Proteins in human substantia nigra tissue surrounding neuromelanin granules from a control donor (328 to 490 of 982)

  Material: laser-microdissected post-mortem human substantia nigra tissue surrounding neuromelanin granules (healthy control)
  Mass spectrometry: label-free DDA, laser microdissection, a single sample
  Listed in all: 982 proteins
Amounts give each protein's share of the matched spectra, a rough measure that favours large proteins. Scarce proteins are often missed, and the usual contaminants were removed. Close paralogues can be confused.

{"rank": 328, "gene_name": "IDH3A", "description": "Isocitrate dehydrogenase [NAD] subunit alpha, mitochondrial", "share (%)": 0.074}
{"rank": 329, "gene_name": "ECHS1", "description": "Enoyl-CoA hydratase, mitochondrial", "share (%)": 0.074}
{"rank": 330, "gene_name": "P0DOX7", "description": "Immunoglobulin kappa light chain", "share (%)": 0.074}
{"rank": 331, "gene_name": "YWHAH", "description": "14-3-3 protein eta", "share (%)": 0.074}
{"rank": 332, "gene_name": "MTCH2", "description": "Mitochondrial carrier homolog 2", "share (%)": 0.074}
{"rank": 333, "gene_name": "RAP1GAP", "description": "Rap1 GTPase-activating protein 1", "share (%)": 0.074}
{"rank": 334, "gene_name": "DLST", "description": "Dihydrolipoyllysine-residue succinyltransferase component of 2-oxoglutarate dehydrogenase complex, mitochondrial", "share (%)": 0.074}
{"rank": 335, "gene_name": "ATP5F1C", "description": "ATP synthase F(1) complex subunit gamma, mitochondrial", "share (%)": 0.074}
{"rank": 336, "gene_name": "NAPG", "description": "Gamma-soluble NSF attachment protein", "share (%)": 0.074}
{"rank": 337, "gene_name": "CYC1", "description": "Cytochrome c1, heme protein, mitochondrial", "share (%)": 0.074}
{"rank": 338, "gene_name": "AMPH", "description": "Amphiphysin", "share (%)": 0.074}
{"rank": 339, "gene_name": "NRCAM", "description": "Neuronal cell adhesion molecule", "share (%)": 0.074}
{"rank": 340, "gene_name": "KBTBD11", "description": "Kelch repeat and BTB domain-containing protein 11", "share (%)": 0.074}
{"rank": 341, "gene_name": "CYRIB", "description": "CYFIP-related Rac1 interactor B", "share (%)": 0.074}
{"rank": 342, "gene_name": "HSPH1", "description": "Heat shock protein 105 kDa", "share (%)": 0.074}
{"rank": 343, "gene_name": "CCT8", "description": "T-complex protein 1 subunit theta", "share (%)": 0.074}
{"rank": 344, "gene_name": "ALDH9A1", "description": "4-trimethylaminobutyraldehyde dehydrogenase", "share (%)": 0.074}
{"rank": 345, "gene_name": "EIF4A2", "description": "Eukaryotic initiation factor 4A-II", "share (%)": 0.074}
{"rank": 346, "gene_name": "CCT6A", "description": "T-complex protein 1 subunit zeta", "share (%)": 0.074}
{"rank": 347, "gene_name": "ALDH5A1", "description": "Succinate-semialdehyde dehydrogenase, mitochondrial", "share (%)": 0.074}
{"rank": 348, "gene_name": "PFKL", "description": "ATP-dependent 6-phosphofructokinase, liver type", "share (%)": 0.074}
{"rank": 349, "gene_name": "CALR", "description": "Calreticulin", "share (%)": 0.074}
{"rank": 350, "gene_name": "CCT3", "description": "T-complex protein 1 subunit gamma", "share (%)": 0.074}
{"rank": 351, "gene_name": "ACAT1", "description": "Acetyl-CoA acetyltransferase, mitochondrial", "share (%)": 0.074}
{"rank": 352, "gene_name": "AARS1", "description": "Alanine--tRNA ligase, cytoplasmic", "share (%)": 0.074}
{"rank": 353, "gene_name": "SLC25A3", "description": "Solute carrier family 25 member 3", "share (%)": 0.074}
{"rank": 354, "gene_name": "RAB11B", "description": "Ras-related protein Rab-11B", "share (%)": 0.074}
{"rank": 355, "gene_name": "GLS", "description": "Glutaminase kidney isoform, mitochondrial", "share (%)": 0.074}
{"rank": 356, "gene_name": "KPNB1", "description": "Importin subunit beta-1", "share (%)": 0.074}
{"rank": 357, "gene_name": "VSNL1", "description": "Visinin-like protein 1", "share (%)": 0.074}
{"rank": 358, "gene_name": "PGM1", "description": "Phosphoglucomutase-1", "share (%)": 0.074}
{"rank": 359, "gene_name": "CAT", "description": "Catalase", "share (%)": 0.066}
{"rank": 360, "gene_name": "GPR158", "description": "Metabotropic glycine receptor", "share (%)": 0.066}
{"rank": 361, "gene_name": "VAPB", "description": "Vesicle-associated membrane protein-associated protein B/C", "share (%)": 0.066}
{"rank": 362, "gene_name": "CPE", "description": "Carboxypeptidase E", "share (%)": 0.066}
{"rank": 363, "gene_name": "NCEH1", "description": "Neutral cholesterol ester hydrolase 1", "share (%)": 0.066}
{"rank": 364, "gene_name": "GSTM3", "description": "Glutathione S-transferase Mu 3", "share (%)": 0.066}
{"rank": 365, "gene_name": "PNPO", "description": "Pyridoxine-5'-phosphate oxidase", "share (%)": 0.066}
{"rank": 366, "gene_name": "RAP1A", "description": "Ras-related protein Rap-1A", "share (%)": 0.066}
{"rank": 367, "gene_name": "TLN1", "description": "Talin-1", "share (%)": 0.066}
{"rank": 368, "gene_name": "NDUFA10", "description": "NADH dehydrogenase [ubiquinone] 1 alpha subcomplex subunit 10, mitochondrial", "share (%)": 0.066}
{"rank": 369, "gene_name": "YARS1", "description": "Tyrosine--tRNA ligase, cytoplasmic", "share (%)": 0.066}
{"rank": 370, "gene_name": "OGDHL", "description": "2-oxoglutarate dehydrogenase-like, mitochondrial", "share (%)": 0.066}
{"rank": 371, "gene_name": "DNAJB4", "description": "DnaJ homolog subfamily B member 4", "share (%)": 0.066}
{"rank": 372, "gene_name": "WDR1", "description": "WD repeat-containing protein 1", "share (%)": 0.066}
{"rank": 373, "gene_name": "CYB5R3", "description": "NADH-cytochrome b5 reductase 3", "share (%)": 0.066}
{"rank": 374, "gene_name": "SEPTIN11", "description": "Septin-11", "share (%)": 0.066}
{"rank": 375, "gene_name": "LMNA", "description": "Prelamin-A/C", "share (%)": 0.066}
{"rank": 376, "gene_name": "MYH9", "description": "Myosin-9", "share (%)": 0.066}
{"rank": 377, "gene_name": "CA1", "description": "Carbonic anhydrase 1", "share (%)": 0.066}
{"rank": 378, "gene_name": "GDA", "description": "Guanine deaminase", "share (%)": 0.066}
{"rank": 379, "gene_name": "STIP1", "description": "Stress-induced-phosphoprotein 1", "share (%)": 0.066}
{"rank": 380, "gene_name": "SERPINA1", "description": "Alpha-1-antitrypsin", "share (%)": 0.066}
{"rank": 381, "gene_name": "RAP1GDS1", "description": "Rap1 GTPase-GDP dissociation stimulator 1", "share (%)": 0.066}
{"rank": 382, "gene_name": "RAC1", "description": "Ras-related C3 botulinum toxin substrate 1", "share (%)": 0.066}
{"rank": 383, "gene_name": "PFN1", "description": "Profilin-1", "share (%)": 0.066}
{"rank": 384, "gene_name": "CYCS", "description": "Cytochrome c", "share (%)": 0.066}
{"rank": 385, "gene_name": "TXNL1", "description": "Thioredoxin-like protein 1", "share (%)": 0.066}
{"rank": 386, "gene_name": "EZR", "description": "Ezrin", "share (%)": 0.066}
{"rank": 387, "gene_name": "ESD", "description": "S-formylglutathione hydrolase", "share (%)": 0.066}
{"rank": 388, "gene_name": "ABHD10", "description": "Palmitoyl-protein thioesterase ABHD10, mitochondrial", "share (%)": 0.066}
{"rank": 389, "gene_name": "TPM4", "description": "Tropomyosin alpha-4 chain", "share (%)": 0.066}
{"rank": 390, "gene_name": "GNB2", "description": "Guanine nucleotide-binding protein G(I)/G(S)/G(T) subunit beta-2", "share (%)": 0.066}
{"rank": 391, "gene_name": "CFL2", "description": "Cofilin-2", "share (%)": 0.066}
{"rank": 392, "gene_name": "BIN1", "description": "Myc box-dependent-interacting protein 1", "share (%)": 0.066}
{"rank": 393, "gene_name": "AHCYL1", "description": "S-adenosylhomocysteine hydrolase-like protein 1", "share (%)": 0.066}
{"rank": 394, "gene_name": "CCT2", "description": "T-complex protein 1 subunit beta", "share (%)": 0.066}
{"rank": 395, "gene_name": "FBXO2", "description": "F-box only protein 2", "share (%)": 0.066}
{"rank": 396, "gene_name": "ACTR1A", "description": "Alpha-centractin", "share (%)": 0.066}
{"rank": 397, "gene_name": "ATP5PO", "description": "ATP synthase peripheral stalk subunit OSCP, mitochondrial", "share (%)": 0.066}
{"rank": 398, "gene_name": "SLC25A6", "description": "ADP/ATP translocase 3", "share (%)": 0.066}
{"rank": 399, "gene_name": "CTNNB1", "description": "Catenin beta-1", "share (%)": 0.066}
{"rank": 400, "gene_name": "THY1", "description": "Thy-1 membrane glycoprotein", "share (%)": 0.066}
{"rank": 401, "gene_name": "SYP", "description": "Synaptophysin", "share (%)": 0.066}
{"rank": 402, "gene_name": "FARSB", "description": "Phenylalanine--tRNA ligase beta subunit", "share (%)": 0.066}
{"rank": 403, "gene_name": "EEF2", "description": "Elongation factor 2", "share (%)": 0.066}
{"rank": 404, "gene_name": "CADM2", "description": "Cell adhesion molecule 2", "share (%)": 0.066}
{"rank": 405, "gene_name": "SNAP91", "description": "Clathrin coat assembly protein AP180", "share (%)": 0.066}
{"rank": 406, "gene_name": "GSTP1", "description": "Glutathione S-transferase P", "share (%)": 0.066}
{"rank": 407, "gene_name": "LETM1", "description": "Mitochondrial proton/calcium exchanger protein", "share (%)": 0.066}
{"rank": 408, "gene_name": "GNG7", "description": "Guanine nucleotide-binding protein G(I)/G(S)/G(O) subunit gamma-7", "share (%)": 0.066}
{"rank": 409, "gene_name": "GSR", "description": "Glutathione reductase, mitochondrial", "share (%)": 0.066}
{"rank": 410, "gene_name": "GSTM2", "description": "Glutathione S-transferase Mu 2", "share (%)": 0.066}
{"rank": 411, "gene_name": "DNAJC6", "description": "Auxilin", "share (%)": 0.066}
{"rank": 412, "gene_name": "AMPD2", "description": "AMP deaminase 2", "share (%)": 0.066}
{"rank": 413, "gene_name": "CASKIN1", "description": "Caskin-1", "share (%)": 0.066}
{"rank": 414, "gene_name": "RNH1", "description": "Ribonuclease inhibitor", "share (%)": 0.066}
{"rank": 415, "gene_name": "ACTR1B", "description": "Beta-centractin", "share (%)": 0.066}
{"rank": 416, "gene_name": "PCMT1", "description": "Protein-L-isoaspartate(D-aspartate) O-methyltransferase", "share (%)": 0.066}
{"rank": 417, "gene_name": "CD81", "description": "CD81 antigen", "share (%)": 0.066}
{"rank": 418, "gene_name": "VGF", "description": "Neurosecretory protein VGF", "share (%)": 0.058}
{"rank": 419, "gene_name": "MGST3", "description": "Glutathione S-transferase 3, mitochondrial", "share (%)": 0.058}
{"rank": 420, "gene_name": "GPM6A", "description": "Neuronal membrane glycoprotein M6-a", "share (%)": 0.058}
{"rank": 421, "gene_name": "H2BC5", "description": "Histone H2B type 1-D", "share (%)": 0.058}
{"rank": 422, "gene_name": "HP", "description": "Haptoglobin", "share (%)": 0.058}
{"rank": 423, "gene_name": "PDCD6IP", "description": "Programmed cell death 6-interacting protein", "share (%)": 0.058}
{"rank": 424, "gene_name": "SLC25A22", "description": "Mitochondrial glutamate carrier 1", "share (%)": 0.058}
{"rank": 425, "gene_name": "CD9", "description": "CD9 antigen", "share (%)": 0.058}
{"rank": 426, "gene_name": "CDC42", "description": "Cell division control protein 42 homolog", "share (%)": 0.058}
{"rank": 427, "gene_name": "AK1", "description": "Adenylate kinase isoenzyme 1", "share (%)": 0.058}
{"rank": 428, "gene_name": "CSRP1", "description": "Cysteine and glycine-rich protein 1", "share (%)": 0.058}
{"rank": 429, "gene_name": "HPRT1", "description": "Hypoxanthine-guanine phosphoribosyltransferase", "share (%)": 0.058}
{"rank": 430, "gene_name": "EEF1A1", "description": "Elongation factor 1-alpha 1", "share (%)": 0.058}
{"rank": 431, "gene_name": "HSDL2", "description": "Hydroxysteroid dehydrogenase-like protein 2", "share (%)": 0.058}
{"rank": 432, "gene_name": "SLC32A1", "description": "Vesicular inhibitory amino acid transporter", "share (%)": 0.058}
{"rank": 433, "gene_name": "RUFY3", "description": "Protein RUFY3", "share (%)": 0.058}
{"rank": 434, "gene_name": "P0DOX5", "description": "Immunoglobulin gamma-1 heavy chain", "share (%)": 0.058}
{"rank": 435, "gene_name": "COX7A2", "description": "Cytochrome c oxidase subunit 7A2, mitochondrial", "share (%)": 0.058}
{"rank": 436, "gene_name": "ATP6V1C1", "description": "V-type proton ATPase subunit C 1", "share (%)": 0.058}
{"rank": 437, "gene_name": "SELENBP1", "description": "Methanethiol oxidase", "share (%)": 0.058}
{"rank": 438, "gene_name": "CAPZA2", "description": "F-actin-capping protein subunit alpha-2", "share (%)": 0.058}
{"rank": 439, "gene_name": "S100B", "description": "Protein S100-B", "share (%)": 0.058}
{"rank": 440, "gene_name": "HACD3", "description": "Very-long-chain (3R)-3-hydroxyacyl-CoA dehydratase 3", "share (%)": 0.058}
{"rank": 441, "gene_name": "APEH", "description": "Acylamino-acid-releasing enzyme", "share (%)": 0.058}
{"rank": 442, "gene_name": "CISD1", "description": "CDGSH iron-sulfur domain-containing protein 1", "share (%)": 0.058}
{"rank": 443, "gene_name": "ATP6V1D", "description": "V-type proton ATPase subunit D", "share (%)": 0.058}
{"rank": 444, "gene_name": "CRYZ", "description": "Quinone oxidoreductase", "share (%)": 0.058}
{"rank": 445, "gene_name": "ATP6V1H", "description": "V-type proton ATPase subunit H", "share (%)": 0.058}
{"rank": 446, "gene_name": "PDXK", "description": "Pyridoxal kinase", "share (%)": 0.058}
{"rank": 447, "gene_name": "RAB14", "description": "Ras-related protein Rab-14", "share (%)": 0.058}
{"rank": 448, "gene_name": "DCLK1", "description": "Serine/threonine-protein kinase DCLK1", "share (%)": 0.058}
{"rank": 449, "gene_name": "CLU", "description": "Clusterin", "share (%)": 0.058}
{"rank": 450, "gene_name": "H1-4", "description": "Histone H1.4", "share (%)": 0.058}
{"rank": 451, "gene_name": "PALM", "description": "Paralemmin-1", "share (%)": 0.058}
{"rank": 452, "gene_name": "HYOU1", "description": "Hypoxia up-regulated protein 1", "share (%)": 0.058}
{"rank": 453, "gene_name": "RPL4", "description": "Large ribosomal subunit protein uL4", "share (%)": 0.058}
{"rank": 454, "gene_name": "ARHGAP1", "description": "Rho GTPase-activating protein 1", "share (%)": 0.058}
{"rank": 455, "gene_name": "PPP2R2A", "description": "Serine/threonine-protein phosphatase 2A 55 kDa regulatory subunit B alpha isoform", "share (%)": 0.058}
{"rank": 456, "gene_name": "ETFA", "description": "Electron transfer flavoprotein subunit alpha, mitochondrial", "share (%)": 0.058}
{"rank": 457, "gene_name": "DNAJC5", "description": "DnaJ homolog subfamily C member 5", "share (%)": 0.058}
{"rank": 458, "gene_name": "ALCAM", "description": "CD166 antigen", "share (%)": 0.058}
{"rank": 459, "gene_name": "RAB2A", "description": "Ras-related protein Rab-2A", "share (%)": 0.058}
{"rank": 460, "gene_name": "CAPN1", "description": "Calpain-1 catalytic subunit", "share (%)": 0.058}
{"rank": 461, "gene_name": "SV2A", "description": "Synaptic vesicle glycoprotein 2A", "share (%)": 0.058}
{"rank": 462, "gene_name": "SPTBN2", "description": "Spectrin beta chain, non-erythrocytic 2", "share (%)": 0.058}
{"rank": 463, "gene_name": "IMPA1", "description": "Inositol monophosphatase 1", "share (%)": 0.058}
{"rank": 464, "gene_name": "ATP6V1E1", "description": "V-type proton ATPase subunit E 1", "share (%)": 0.058}
{"rank": 465, "gene_name": "SLC12A2", "description": "Solute carrier family 12 member 2", "share (%)": 0.058}
{"rank": 466, "gene_name": "SARS1", "description": "Serine--tRNA ligase, cytoplasmic", "share (%)": 0.058}
{"rank": 467, "gene_name": "AHCY", "description": "Adenosylhomocysteinase", "share (%)": 0.058}
{"rank": 468, "gene_name": "NDUFS6", "description": "NADH dehydrogenase [ubiquinone] iron-sulfur protein 6, mitochondrial", "share (%)": 0.058}
{"rank": 469, "gene_name": "PPP3R1", "description": "Calcineurin subunit B type 1", "share (%)": 0.058}
{"rank": 470, "gene_name": "CPNE5", "description": "Copine-5", "share (%)": 0.058}
{"rank": 471, "gene_name": "ACTR3", "description": "Actin-related protein 3", "share (%)": 0.058}
{"rank": 472, "gene_name": "SH3GLB2", "description": "Endophilin-B2", "share (%)": 0.058}
{"rank": 473, "gene_name": "OLA1", "description": "Obg-like ATPase 1", "share (%)": 0.049}
{"rank": 474, "gene_name": "COX5A", "description": "Cytochrome c oxidase subunit 5A, mitochondrial", "share (%)": 0.049}
{"rank": 475, "gene_name": "RALA", "description": "Ras-related protein Ral-A", "share (%)": 0.049}
{"rank": 476, "gene_name": "LGALS1", "description": "Galectin-1", "share (%)": 0.049}
{"rank": 477, "gene_name": "HSPB1", "description": "Heat shock protein beta-1", "share (%)": 0.049}
{"rank": 478, "gene_name": "ANXA2", "description": "Annexin A2", "share (%)": 0.049}
{"rank": 479, "gene_name": "ACYP2", "description": "Acylphosphatase-2", "share (%)": 0.049}
{"rank": 480, "gene_name": "SH3BGRL", "description": "Adapter SH3BGRL", "share (%)": 0.049}
{"rank": 481, "gene_name": "NIPSNAP1", "description": "Protein NipSnap homolog 1", "share (%)": 0.049}
{"rank": 482, "gene_name": "ARPC1A", "description": "Actin-related protein 2/3 complex subunit 1A", "share (%)": 0.049}
{"rank": 483, "gene_name": "CACYBP", "description": "Calcyclin-binding protein", "share (%)": 0.049}
{"rank": 484, "gene_name": "SLC6A11", "description": "Sodium- and chloride-dependent GABA transporter 3", "share (%)": 0.049}
{"rank": 485, "gene_name": "CMPK1", "description": "UMP-CMP kinase", "share (%)": 0.049}
{"rank": 486, "gene_name": "ANXA7", "description": "Annexin A7", "share (%)": 0.049}
{"rank": 487, "gene_name": "DSTN", "description": "Destrin", "share (%)": 0.049}
{"rank": 488, "gene_name": "DDT", "description": "D-dopachrome decarboxylase", "share (%)": 0.049}
{"rank": 489, "gene_name": "SLC25A5", "description": "ADP/ATP translocase 2", "share (%)": 0.049}
{"rank": 490, "gene_name": "GNA11", "description": "Guanine nucleotide-binding protein subunit alpha-11", "share (%)": 0.049}